ALA10 – Phospholipid-transporting ATPase 10, Arabidopsis thaliana

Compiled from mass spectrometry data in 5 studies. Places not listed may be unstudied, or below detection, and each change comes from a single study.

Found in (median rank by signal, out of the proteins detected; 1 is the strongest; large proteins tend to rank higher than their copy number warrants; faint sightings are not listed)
- root: #3900 of 7800 (2 studies, 3200 to 4600)

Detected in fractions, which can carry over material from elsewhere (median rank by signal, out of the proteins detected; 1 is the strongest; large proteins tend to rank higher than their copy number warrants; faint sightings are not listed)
- root, plasma membrane: #630 of 4800 (1 study)
- cultured cells, clathrin-coated vesicles: #980 of 3400 (1 study)

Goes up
- ciaf1-1 mutant vs wild type Col-0, in leaves of mature rosette of Arabidopsis thaliana: 1.3x (n=2)